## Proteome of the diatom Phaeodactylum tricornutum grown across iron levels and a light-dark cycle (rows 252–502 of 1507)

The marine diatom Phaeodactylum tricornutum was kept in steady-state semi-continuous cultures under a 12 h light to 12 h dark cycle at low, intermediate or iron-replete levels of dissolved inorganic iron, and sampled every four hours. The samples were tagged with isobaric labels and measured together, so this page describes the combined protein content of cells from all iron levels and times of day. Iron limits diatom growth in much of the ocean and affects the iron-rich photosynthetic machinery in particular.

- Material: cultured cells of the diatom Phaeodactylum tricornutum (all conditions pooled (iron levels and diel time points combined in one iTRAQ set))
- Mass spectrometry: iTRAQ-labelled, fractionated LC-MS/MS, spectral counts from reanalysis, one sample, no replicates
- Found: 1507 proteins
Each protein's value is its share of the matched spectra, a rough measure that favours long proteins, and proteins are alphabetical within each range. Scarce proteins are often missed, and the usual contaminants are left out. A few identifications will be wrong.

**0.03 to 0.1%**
- A0A172E6S9 (Small ribosomal subunit protein uS3c)
- A0A8J9X3H7 (Glucokinase)
- atpE (ATP synthase epsilon chain, chloroplastic)
- atpF (ATP synthase subunit b, chloroplastic)
- C6JVY4 (Myosin B)
- cox2 (Cytochrome c oxidase subunit 2)
- FCPF (Fucoxanthin-chlorophyll a-c binding protein F, chloroplastic)
- KASII (Nodulation protein E)
- nad7 (NADH dehydrogenase subunit 7)
- petB (Cytochrome b6)
- psaB (Photosystem I P700 chlorophyll a apoprotein A2)
- psaF (Photosystem I reaction center subunit III)
- psbU (Photosystem II extrinsic protein U, chloroplastic)
- pt43233 (Limiting CO2-inducible protein B/C beta carbonyic anhydrase domain-containing protein)
- ptca2 (Carbonic anhydrase)
- PTTT1_LOCUS10173 (Squalene synthase)
- PTTT1_LOCUS10788 (Thiolase N-terminal domain-containing protein)
- PTTT1_LOCUS10866 (Uncharacterized protein)
- PTTT1_LOCUS11366 (glutamine--tRNA ligase)
- PTTT1_LOCUS11519 (SSD domain-containing protein)
- PTTT1_LOCUS11711 (Plastid lipid-associated protein/fibrillin conserved domain-containing protein)
- PTTT1_LOCUS121 (EH domain-containing protein)
- PTTT1_LOCUS12162 (Pyruvate dehydrogenase E1 component subunit beta)
- PTTT1_LOCUS12423 (Uncharacterized protein)
- PTTT1_LOCUS12765 (USP domain-containing protein)
- PTTT1_LOCUS12779 (Uncharacterized protein)
- PTTT1_LOCUS1349 (Band 7 domain-containing protein)
- PTTT1_LOCUS13600 (thioredoxin-dependent peroxiredoxin)
- PTTT1_LOCUS13714 (Ornithine aminotransferase)
- PTTT1_LOCUS13902 (Superoxide dismutase)
- PTTT1_LOCUS13938 (ferredoxin--NADP(+) reductase)
- PTTT1_LOCUS1416 (Mitochondrial import inner membrane translocase subunit TIM50)
- PTTT1_LOCUS14260 (eIF3a PCI domain-containing protein)
- PTTT1_LOCUS15281 (Mitochondrial glycoprotein)
- PTTT1_LOCUS15500 (pyruvate, phosphate dikinase)
- PTTT1_LOCUS15833 (inorganic diphosphatase)
- PTTT1_LOCUS159 (ABC transporter domain-containing protein)
- PTTT1_LOCUS15975 (Protein fucoxanthin chlorophyll a/c protein)
- PTTT1_LOCUS15981 (Uncharacterized protein)
- PTTT1_LOCUS16055 (60S ribosomal protein L37a)
- PTTT1_LOCUS16093 (Clathrin heavy chain)
- PTTT1_LOCUS1633 (Asparagine--tRNA ligase)
- PTTT1_LOCUS1635 (Aminoacyl-tRNA synthetase class II (D/K/N) domain-containing protein)
- PTTT1_LOCUS16383 (serine--tRNA ligase)
- PTTT1_LOCUS16408 (Uncharacterized protein)
- PTTT1_LOCUS16553 (Uncharacterized protein)
- PTTT1_LOCUS1677 (Protein transport protein SEC23)
- PTTT1_LOCUS16923 (Uncharacterized protein)
- PTTT1_LOCUS16982 (Tr-type G domain-containing protein)
- PTTT1_LOCUS17543 (Aminotransferase class I/classII large domain-containing protein)
- PTTT1_LOCUS17809 (2-oxoglutarate dehydrogenase, mitochondrial)
- PTTT1_LOCUS18465 (Casein kinase I)
- PTTT1_LOCUS18831 (Phosphomannomutase)
- PTTT1_LOCUS19056 (Uncharacterized protein)
- PTTT1_LOCUS19441 (Serine-threonine kinase receptor-associated protein)
- PTTT1_LOCUS1961 (40S ribosomal protein S12)
- PTTT1_LOCUS19821 (ArsA/GET3 Anion-transporting ATPase-like domain-containing protein)
- PTTT1_LOCUS1991 (Peptidyl-prolyl cis-trans isomerase)
- PTTT1_LOCUS19974 (LL-diaminopimelate aminotransferase)
- PTTT1_LOCUS19982 (Pyruvate kinase)
- PTTT1_LOCUS20092 (Uncharacterized protein)
- PTTT1_LOCUS20217 (AAA+ ATPase domain-containing protein)
- PTTT1_LOCUS20347 (Tryptophan synthase beta chain-like PALP domain-containing protein)
- PTTT1_LOCUS20566 (FAD/NAD(P)-binding domain-containing protein)
- PTTT1_LOCUS20710 (ADF-H domain-containing protein)
- PTTT1_LOCUS20718 (T-complex protein 1 subunit beta)
- PTTT1_LOCUS21 (Uncharacterized protein)
- PTTT1_LOCUS21408 (Peptidase C14 caspase domain-containing protein)
- PTTT1_LOCUS2179 (Conserved oligomeric Golgi complex subunit 5 helical domain-containing protein)
- PTTT1_LOCUS22163 (Aminopeptidase N)
- PTTT1_LOCUS22544 (YdbS-like PH domain-containing protein)
- PTTT1_LOCUS22563 (Uncharacterized protein)
- PTTT1_LOCUS22621 (Uncharacterized protein)
- PTTT1_LOCUS2294 (6-phosphogluconate dehydrogenase NADP-binding domain-containing protein)
- PTTT1_LOCUS23007 (Uncharacterized protein)
- PTTT1_LOCUS23195 (Translation elongation factor EF1B beta/delta subunit guanine nucleotide exchange domain-containing protein)
- PTTT1_LOCUS23289 (CSC1/OSCA1-like N-terminal transmembrane domain-containing protein)
- PTTT1_LOCUS2329 (Uncharacterized protein)
- PTTT1_LOCUS23513 (ABC transporter domain-containing protein)
- PTTT1_LOCUS23525 (Uncharacterized protein)
- PTTT1_LOCUS23564 (GTP-binding nuclear protein)
- PTTT1_LOCUS23569 (PDZ domain-containing protein)
- PTTT1_LOCUS23748 (Uncharacterized protein)
- PTTT1_LOCUS2448 (Rieske domain-containing protein)
- PTTT1_LOCUS24801 (Carrier domain-containing protein)
- PTTT1_LOCUS24839 (26S proteasome non-ATPase regulatory subunit 2)
- PTTT1_LOCUS25068 (40S ribosomal protein S24)
- PTTT1_LOCUS25733 (C2 domain-containing protein)
- PTTT1_LOCUS26078 (Nascent polypeptide-associated complex subunit beta)
- PTTT1_LOCUS26510 (asparagine synthase (glutamine-hydrolyzing))
- PTTT1_LOCUS27224 (Large ribosomal subunit protein bL25 L25 domain-containing protein)
- PTTT1_LOCUS27230 (ATP phosphoribosyltransferase)
- PTTT1_LOCUS27978 (Conserved oligomeric Golgi complex subunit 3 C-terminal domain-containing protein)
- PTTT1_LOCUS29696 (Uncharacterized protein)
- PTTT1_LOCUS29777 (Uncharacterized protein)
- PTTT1_LOCUS29852 (SHSP domain-containing protein)
- PTTT1_LOCUS30265 (Tryptophan synthase beta chain-like PALP domain-containing protein)
- PTTT1_LOCUS31179 (40S ribosomal protein S26)
- PTTT1_LOCUS31259 (Uncharacterized protein)
- PTTT1_LOCUS31719 (ATP-dependent RNA helicase)
- PTTT1_LOCUS31782 (dihydrolipoyllysine-residue succinyltransferase)
- PTTT1_LOCUS32567 (T-complex protein 1 subunit delta)
- PTTT1_LOCUS32753 (NAD-dependent epimerase/dehydratase domain-containing protein)
- PTTT1_LOCUS32853 (glutamine--tRNA ligase)
- PTTT1_LOCUS32895 (Uncharacterized protein)
- PTTT1_LOCUS32913 (Macrocin O-methyltransferase)
- PTTT1_LOCUS32942 (Uncharacterized protein)
- PTTT1_LOCUS33242 (Uncharacterized protein)
- PTTT1_LOCUS33289 (Pentacotripeptide-repeat region of PRORP domain-containing protein)
- PTTT1_LOCUS33300 (Exportin-1)
- PTTT1_LOCUS33337 (malate dehydrogenase)
- PTTT1_LOCUS33654 (40S ribosomal protein S21)
- PTTT1_LOCUS33658 (proline--tRNA ligase)
- PTTT1_LOCUS34057 (AAA+ ATPase domain-containing protein)
- PTTT1_LOCUS34572 (40S ribosomal protein S28)
- PTTT1_LOCUS34590 (CCT-theta)
- PTTT1_LOCUS34870 (Uncharacterized protein)
- PTTT1_LOCUS34907 (Tryptophan--tRNA ligase, cytoplasmic)
- PTTT1_LOCUS34987 (FAD-binding FR-type domain-containing protein)
- PTTT1_LOCUS35139 (Biotin carboxylase C-terminal domain-containing protein)
- PTTT1_LOCUS35330 (Coatomer subunit delta)
- PTTT1_LOCUS35815 (Fructose-1,6-bisphosphatase, cytosolic)
- PTTT1_LOCUS37178 (Uncharacterized protein)
- PTTT1_LOCUS37466 (Aspartate aminotransferase)
- PTTT1_LOCUS37925 (NAD(P)-binding domain-containing protein)
- PTTT1_LOCUS38101 (60S ribosomal protein L31)
- PTTT1_LOCUS3832 (Uncharacterized protein)
- PTTT1_LOCUS38559 (Protochlorophyllide reductase)
- PTTT1_LOCUS38723 (nitric oxide dioxygenase)
- PTTT1_LOCUS38897 (CHORD domain-containing protein)
- PTTT1_LOCUS40172 (2-oxoacid dehydrogenase acyltransferase catalytic domain-containing protein)
- PTTT1_LOCUS40179 (Chlorophyll a-b binding protein, chloroplastic)
- PTTT1_LOCUS40245 (Uncharacterized protein)
- PTTT1_LOCUS40567 (Triosephosphate isomerase)
- PTTT1_LOCUS40689 (Orn/DAP/Arg decarboxylase 2 N-terminal domain-containing protein)
- PTTT1_LOCUS40719 (Uncharacterized protein)
- PTTT1_LOCUS40768 (Plant heme peroxidase family profile domain-containing protein)
- PTTT1_LOCUS4086 (30S ribosomal protein S21)
- PTTT1_LOCUS40866 (RNA helicase)
- PTTT1_LOCUS4099 (valine--tRNA ligase)
- PTTT1_LOCUS41181 (Uncharacterized protein)
- PTTT1_LOCUS41370 (Heat shock protein 70)
- PTTT1_LOCUS41371 (Heat shock protein 70)
- PTTT1_LOCUS41495 (Methyltransferase domain-containing protein)
- PTTT1_LOCUS41550 (Homoserine dehydrogenase)
- PTTT1_LOCUS416 (Uncharacterized protein)
- PTTT1_LOCUS41649 (Calcineurin-like phosphoesterase domain-containing protein)
- PTTT1_LOCUS4182 (HMG box domain-containing protein)
- PTTT1_LOCUS41834 (factor independent urate hydroxylase)
- PTTT1_LOCUS42549 (cytochrome-b5 reductase)
- PTTT1_LOCUS42675 (Uncharacterized protein)
- PTTT1_LOCUS42835 (Uncharacterized protein)
- PTTT1_LOCUS42952 (DNA topoisomerase (ATP-hydrolyzing))
- PTTT1_LOCUS42980 (Thioredoxin domain-containing protein)
- PTTT1_LOCUS43158 (Uncharacterized protein)
- PTTT1_LOCUS4324 (Uncharacterized protein)
- PTTT1_LOCUS43518 (glutathione synthase)
- PTTT1_LOCUS43589 (Clp R domain-containing protein)
- PTTT1_LOCUS4384 (ABC transporter domain-containing protein)
- PTTT1_LOCUS43901 (Short-chain dehydrogenase)
- PTTT1_LOCUS43902 (Uncharacterized protein)
- PTTT1_LOCUS44190 (Uncharacterized protein)
- PTTT1_LOCUS4428 (CS domain-containing protein)
- PTTT1_LOCUS4447 (Uncharacterized protein)
- PTTT1_LOCUS44620 (Uncharacterized protein)
- PTTT1_LOCUS4476 (tryptophan synthase)
- PTTT1_LOCUS45516 (AAA+ ATPase domain-containing protein)
- PTTT1_LOCUS45542 (Ribosomal protein eL8/eL30/eS12/Gadd45 domain-containing protein)
- PTTT1_LOCUS4558 (Phenylalanine--tRNA ligase alpha subunit)
- PTTT1_LOCUS46383 (uroporphyrinogen decarboxylase)
- PTTT1_LOCUS46419 (2-dehydro-3-deoxy-phosphogluconate aldolase)
- PTTT1_LOCUS46423 (cysteine desulfurase)
- PTTT1_LOCUS46692 (Cyclic nucleotide-binding domain-containing protein)
- PTTT1_LOCUS46718 (Uncharacterized protein)
- PTTT1_LOCUS46972 (SPX domain-containing protein)
- PTTT1_LOCUS4701 (50S ribosomal protein L19, chloroplastic)
- PTTT1_LOCUS47041 (Uncharacterized protein)
- PTTT1_LOCUS47214 (GST N-terminal domain-containing protein)
- PTTT1_LOCUS47376 (Uncharacterized protein)
- PTTT1_LOCUS47461 (30S ribosomal protein S15)
- PTTT1_LOCUS47475 (Uncharacterized protein)
- PTTT1_LOCUS47481 (P-type sodium-transporting ATPase4)
- PTTT1_LOCUS47509 (Translation initiation factor IF-2, chloroplastic)
- PTTT1_LOCUS48190 (Large ribosomal subunit protein uL15/eL18 domain-containing protein)
- PTTT1_LOCUS48262 (Uncharacterized protein)
- PTTT1_LOCUS48475 (Magnesium-protoporphyrin IX methyltransferase C-terminal domain-containing protein)
- PTTT1_LOCUS49329 (Translocon Sec61/SecY plug domain-containing protein)
- PTTT1_LOCUS49357 (Uncharacterized protein)
- PTTT1_LOCUS49502 (Eukaryotic translation initiation factor 5B)
- PTTT1_LOCUS50296 (Ribosomal protein)
- PTTT1_LOCUS50403 (Catalase)
- PTTT1_LOCUS50579 (Guanine nucleotide-binding protein subunit beta-like protein)
- PTTT1_LOCUS50652 (Cell division protein FtsZ)
- PTTT1_LOCUS51676 (MPN domain-containing protein)
- PTTT1_LOCUS51693 (Uncharacterized protein)
- PTTT1_LOCUS52371 (Uncharacterized protein)
- PTTT1_LOCUS52902 (S1 motif domain-containing protein)
- PTTT1_LOCUS52954 (Uncharacterized protein)
- PTTT1_LOCUS5331 (Glucose-6-phosphate 1-epimerase)
- PTTT1_LOCUS53452 (RRM domain-containing protein)
- PTTT1_LOCUS53510 (NADH:ubiquinone reductase (non-electrogenic))
- PTTT1_LOCUS53804 (Uncharacterized protein)
- PTTT1_LOCUS53999 (Histone H4)
- PTTT1_LOCUS54028 (Plastid lipid-associated protein/fibrillin conserved domain-containing protein)
- PTTT1_LOCUS5415 (Sec1-like protein)
- PTTT1_LOCUS54168 (Succinate-semialdehyde dehydrogenase, mitochondrial)
- PTTT1_LOCUS54192 (3-hydroxyisobutyryl-CoA hydrolase)
- PTTT1_LOCUS54955 (PspA/IM30 family protein)
- PTTT1_LOCUS55225 (AAA+ ATPase domain-containing protein)
- PTTT1_LOCUS55249 (Cation efflux protein cytoplasmic domain-containing protein)
- PTTT1_LOCUS55555 (Uncharacterized protein)
- PTTT1_LOCUS55582 (Band 7 domain-containing protein)
- PTTT1_LOCUS55612 (Uncharacterized protein)
- PTTT1_LOCUS5717 (Uncharacterized protein)
- PTTT1_LOCUS5906 (Nucleoside diphosphate kinase)
- PTTT1_LOCUS6093 (Diphosphomevalonate decarboxylase)
- PTTT1_LOCUS6190 (Trigger factor C-terminal domain-containing protein)
- PTTT1_LOCUS6283 (Uncharacterized protein)
- PTTT1_LOCUS6543 (phosphogluconate dehydrogenase (NADP(+)-dependent, decarboxylating))
- PTTT1_LOCUS6685 (Glutathione S-transferase)
- PTTT1_LOCUS7215 (20 kDa chaperonin, chloroplastic)
- PTTT1_LOCUS7219 (Small ribosomal subunit protein mS29)
- PTTT1_LOCUS7351 (Uncharacterized protein)
- PTTT1_LOCUS7424 (Molecular chaperone DnaJ)
- PTTT1_LOCUS7444 (ribose-5-phosphate isomerase)
- PTTT1_LOCUS7787 (40S ribosomal protein S29)
- PTTT1_LOCUS7803 (Uncharacterized protein)
- PTTT1_LOCUS8188 (acetyl-CoA C-acyltransferase)
- PTTT1_LOCUS8438 (TATA-binding protein interacting (TIP20) domain-containing protein)
- PTTT1_LOCUS8506 (Clathrin light chain)
- PTTT1_LOCUS8870 (Prolyl endopeptidase)
- PTTT1_LOCUS8944 (Plant heme peroxidase family profile domain-containing protein)
- PTTT1_LOCUS9026 (Uncharacterized protein)
- PTTT1_LOCUS9206 (SEC7 domain-containing protein)
- PTTT1_LOCUS9640 (Eukaryotic translation initiation factor 3 subunit D)
- PTTT1_LOCUS9680 (Uncharacterized protein)
- PTTT1_LOCUS9687 (ATPase F1/V1/A1 complex alpha/beta subunit N-terminal domain-containing protein)
- PTTT1_LOCUS9758 (Mitochondrial processing peptidase)
- rpl11 (Large ribosomal subunit protein uL11c)
- rpl13 (Large ribosomal subunit protein uL13c)
- rpl16 (Large ribosomal subunit protein uL16c)
- rpl18 (Large ribosomal subunit protein uL18c)
- rpl20 (Large ribosomal subunit protein bL20c)
- rpoC1 (DNA-directed RNA polymerase subunit beta')
- rpoC2 (DNA-directed RNA polymerase subunit beta'')
- rps2 (Ribosomal protein S2)
- rps6 (Small ribosomal subunit protein bS6c)
- SAD (Stearoyl-ACP desaturase)
- secA (Protein translocase subunit SecA)
- sufC (Iron-sulfur cluster formation ABC transporter ATP-binding subunit)
- UMPS (Orotidine 5'-phosphate decarboxylase)